Title: HMGN2 (Non-histone chromosomal protein HMG-17), Sus scrofa

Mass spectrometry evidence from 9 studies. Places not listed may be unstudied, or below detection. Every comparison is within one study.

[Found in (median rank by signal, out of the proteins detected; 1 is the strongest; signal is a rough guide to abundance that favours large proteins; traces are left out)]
  muscle satellite cells | rank 53 of 2700 (1 study)
  pancreas | rank 410 of 6900 (1 study)
  pancreatic ductal organoids | rank 1000 of 8300 (1 study)
  right ventricle | rank 830 of 5000 (1 study)
  right atrium | rank 950 of 5200 (1 study)
  left atrium | rank 960 of 5200 (1 study)
  left ventricle | rank 1100 of 5000 (1 study)
  endometrium | rank 1200 of 5100 (1 study)
  granulosa cells | rank 1200 of 4300 (1 study)
  liver | rank 950 of 1500 (1 study)
  anterior pituitary cells | rank 3300 of 6400 (1 study)

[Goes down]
  satellite cells isolated from skeletal muscle of 3-day-old pigs and expanded in culture | differentiated vs proliferating, DMD | 2.8-fold (n=4)

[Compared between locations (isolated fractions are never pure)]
  gastrointestinal mucus of adult pig | jejunum vs proximal colon | 1.8-fold higher (n=3)